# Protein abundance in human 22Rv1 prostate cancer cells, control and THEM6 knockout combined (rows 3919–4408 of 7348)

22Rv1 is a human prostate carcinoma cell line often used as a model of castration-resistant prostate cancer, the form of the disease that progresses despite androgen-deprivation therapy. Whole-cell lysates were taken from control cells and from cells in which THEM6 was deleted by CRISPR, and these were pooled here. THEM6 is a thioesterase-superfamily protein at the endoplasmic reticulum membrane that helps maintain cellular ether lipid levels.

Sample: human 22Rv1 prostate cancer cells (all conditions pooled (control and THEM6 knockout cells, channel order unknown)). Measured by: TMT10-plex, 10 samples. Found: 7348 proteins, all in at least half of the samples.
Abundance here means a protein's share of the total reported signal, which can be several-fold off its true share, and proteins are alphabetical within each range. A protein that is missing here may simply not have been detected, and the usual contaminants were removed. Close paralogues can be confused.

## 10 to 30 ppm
- ABCA3
- ABCD1
- ABCG2
- ABI2
- ABRAXAS2
- ABT1
- ACAD8
- ACP2
- ADAM17
- ADCY6
- ADGRL1
- ADIRF
- ADISSP
- AHDC1
- ALG9
- AMACR
- ANKRD11
- ANKRD27
- ANKRD28
- APOBEC3B
- ARAF
- ARF6
- ARHGEF12
- ARL6
- ARL8A
- ARNT
- ATAD3B
- ATXN1L
- B4GALT3
- BABAM1
- BABAM2
- BCKDK
- BDP1
- BEND3
- BET1L
- BORCS6
- BRD3
- BTG1
- BUD31
- C11orf54
- C8orf82
- CAMK2G
- CARD19
- CARMIL2
- CASTOR2
- CBX4
- CCDC137
- CCDC167
- CCDC90B
- CCHCR1
- CCNA2
- CCNC
- CCNT1
- CD44
- CDAN1
- CDCA8
- CDH3
- CDK19
- CDS2
- CDT1
- CDYL2
- CENPC
- CENPH
- CENPU
- CERS1
- CERS4
- CFAP36
- CHD7
- CHMP2B
- CHTF8
- CIB1
- CIC
- CLEC16A
- CMSS1
- CMTR1
- CNNM3
- CNNM4
- CNOT6
- COA6
- COMMD9
- CRACD
- CRK
- CROCC2
- CSTF2T
- CTNNA2
- CTPS2
- CTSZ
- CTTNBP2NL
- CWC25
- CYFIP2
- DEF6
- DEGS1
- DENND10/DENND10P1
- DENND4A
- DERPC
- DGKZ
- DHRS1
- DIP2A
- DIS3L
- DMXL1
- DNAAF2
- DNAJB12
- DNAJC14
- DNAJC19
- DNAJC5
- DNM1
- DNM2
- DOCK5
- DOT1L
- DPH2
- DPY30
- DSCC1
- DTNA
- DUS3L
- DUSP12
- DUSP3
- DYNC2LI1
- EBP
- EEF1AKMT4/EEF1AKMT4-ECE2
- EIF1AD
- ELL
- ELL3
- ELP5
- EMC6
- EML3
- ENDOG
- ENGASE
- EPHA2
- ERCC3
- ESCO2
- ESRP2
- ETHE1
- EXOSC1
- EXOSC5
- FADS1
- FAM210A
- FAM83F
- FBXO41
- FHIP2B
- FHIT
- FHOD1
- FNTA
- FOXRED1
- FOXRED2
- FRG1
- FXN
- FZD6
- GABARAPL2
- GAN
- GAS2L1
- GATD1
- GBA2
- GDPD3
- GGA2
- GGA3
- GGACT
- GHDC
- GINM1
- GLRX5
- GNG13
- GNL3L
- GNPDA1
- GORAB
- GPATCH1
- GPD1L
- GPR107
- GSK3B
- GSTM3
- GSTT1
- GTF2H2C/GTF2H2
- H3-3A
- HAUS4
- HBEGF
- HDAC6
- HDHD2
- HECTD3
- HMGCR
- HPS5
- HS2ST1
- HSD3B7
- HSPBP1
- HTRA2
- ICAM5
- ICMT
- IGBP1
- ING3
- ING5
- INIP
- IP6K1
- IPO11
- ISCA2
- KANK2
- KCTD10
- KCTD12
- KCTD15
- KDM4A
- KDM5B
- KHDC4
- KHDRBS2
- KIF13B
- KIF5C
- KLHDC4
- KMT2D
- KTI12
- KYAT3
- LAMTOR2
- LANCL1
- LANCL2
- LARP1B
- LATS1
- LCMT2
- LENG8
- LHPP
- LIAT1
- LIN54
- LLGL1
- LPGAT1
- LRBA
- LRCH4
- LRRFIP1
- LYN
- LYSMD2
- LYSMD3
- LZTS2
- MAGED1
- MAGI1
- MAIP1
- MAN2B1
- MANBA
- MANBAL
- MAP3K7
- MAP4K5
- MARK3
- MARVELD2
- MAX
- MBD3
- MBP
- MBTD1
- MCAT
- MCUR1
- MEAK7
- MED28
- MED4
- MELTF
- METAP1
- METTL14
- METTL17
- MGST3
- MICALL1
- MICU2
- MIOS
- MIS12
- MKI67
- MLXIP
- MMP15
- MON1B
- MORC3
- MPI
- MRPL10
- MRPL14
- MRPL18
- MRPL22
- MRPL34
- MRPL54
- MRPL55
- MSH2
- MTERF3
- MTF2
- MTHFR
- MTIF2
- MTRES1
- MYC
- MYO5A
- MYORG
- N4BP1
- NAA30
- NAB2
- NAXD
- NBEA
- NCBP2AS2
- NDC1
- NEDD4
- NEK4
- NFKBIA
- NGRN
- NIPSNAP3A
- NISCH
- NOP53
- NR2C2AP
- NR2F6
- NSD2
- NSL1
- NT5C2
- NUB1
- NUDT9
- NXF2
- OARD1
- OIP5
- OSBPL11
- OSBPL2
- OTUD4
- P3H4
- P4HTM
- PAGR1
- PALS1
- PARP4
- PASK
- PBLD
- PCID2
- PCLAF
- PDCD6
- PHC2
- PHC3
- PHF2
- PHF23
- PHLDB1
- PIK3C3
- PIK3CA
- PIK3R1
- PIN4
- PINX1
- PMS1
- PNISR
- PNO1
- POGK
- POLD2
- POLR2D
- POLR2G
- POLR3C
- POM121
- PPIL2
- PPM1B
- PPM1L
- PPME1
- PPP1CB
- PPP2CA
- PPP4C
- PPP4R1
- PRKCI
- PRMT6
- PRPF38A
- PRR12
- PRR14L
- PSKH1
- PSMA5
- PTDSS2
- PTPMT1
- PTRH1
- QSOX1
- RAB11FIP5
- RAB23
- RAB27A
- RAB28
- RAB5A
- RAD9A
- RAI1
- RANBP6
- RAPGEF2
- RASA1
- RBM33
- RBM7
- RBMX2
- RCC1L
- RETSAT
- RFX5
- RICTOR
- RINT1
- RIOX1
- RMND5A
- RNASEH2B
- RNF123
- RNF5
- RNF6
- RPAP2
- RSBN1
- SCD
- SDCCAG8
- SDHAF4
- SENP7
- SHANK2
- SHARPIN
- SHC1
- SIGIRR
- SIRT6
- SKA1
- SKA3
- SLC16A3
- SLC25A12
- SLC52A2
- SLC7A1
- SMAP1
- SMARCB1
- SMARCD1
- SMCR8
- SMG5
- SMG9
- SNAP23
- SNX17
- SOAT1
- SPTY2D1
- SQOR
- STK25
- STRN4
- SUCO
- SUMF2
- SURF2
- SV2A
- TAF10
- TAF2
- TAF9B
- TAP1
- TAX1BP1
- TBC1D24
- TBP/TBPL2
- TCIRG1
- TDP2
- TDRKH
- TEP1
- TEX30
- TFAP2D
- THOC6
- TIMM13
- TIMP1
- TMED2
- TMED3
- TMEM201
- TMEM237
- TMEM245
- TMEM259
- TMEM87B
- TMEM9
- TMOD2
- TMT1B
- TMUB1
- TMUB2
- TOP3B
- TOR3A
- TRAF4
- TRAPPC1
- TRAPPC2L
- TREX1
- TRIM4
- TRMT1L
- TRMT2A
- TRMU
- TRNAU1AP
- TSEN2
- TSEN34
- TSPYL4
- TSSC4
- TTC13
- TTC39C
- TTC9C
- TUBGCP5
- TXNDC9
- UBAC1
- UBE2D1
- UBL5
- UEVLD
- UIMC1
- USF1
- USP28
- USP33
- USP8
- VEZT
- VGLL4
- VKORC1L1
- VMA12
- VPS28
- VPS72
- VRK2
- VTI1B
- WASF1
- WDFY3
- WDR37
- WDR73
- WEE1
- WIPF2
- YJU2
- YRDC
- ZBTB8OS
- ZC3H7B
- ZC3H8
- ZFAND6
- ZHX1
- ZNF292
- ZNF451
- ZNF512
- ZNF621
- ZNHIT2